## PA1808 (Probable permease of ABC transporter) in Pseudomonas aeruginosa [Q9I2T6]

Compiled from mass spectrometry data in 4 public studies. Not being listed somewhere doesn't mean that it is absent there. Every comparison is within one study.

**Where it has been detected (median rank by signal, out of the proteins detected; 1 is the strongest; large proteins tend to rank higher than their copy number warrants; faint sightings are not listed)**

cultured cells (Pseudomonas aeruginosa with Pseudomonas phage WCHPA-P1) | no. 1200 of 3400 (1 study)
cultured cells | no. 2100 of 4000 (2 studies)

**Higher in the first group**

Pseudomonas aeruginosa clinical isolate LESB58 grown in cation-adjusted Mueller-Hinton broth | carbenicillin (4 h) vs untreated 4 h control | 5.9× (n=4)